Title: glpK2 – Glycerol kinase 2, Pseudomonas aeruginosa [Q51390]

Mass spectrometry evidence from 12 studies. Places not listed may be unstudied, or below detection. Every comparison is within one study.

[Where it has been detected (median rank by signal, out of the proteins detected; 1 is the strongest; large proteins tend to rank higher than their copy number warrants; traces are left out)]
cultured cells (Pseudomonas aeruginosa with Pseudomonas phage WCHPA-P1); #400 of 3400 (1 study)
cultured cells; #540 of 2800 (10 studies, middle half 380 to 970)
cultured cells (Pseudomonas aeruginosa with Pseudomonas phage phiKZ); #600 of 3000 (2 studies, 590 to 610)
intracellular in epithelial cells (Pseudomonas aeruginosa with Homo sapiens); #1900 of 4200 (1 study)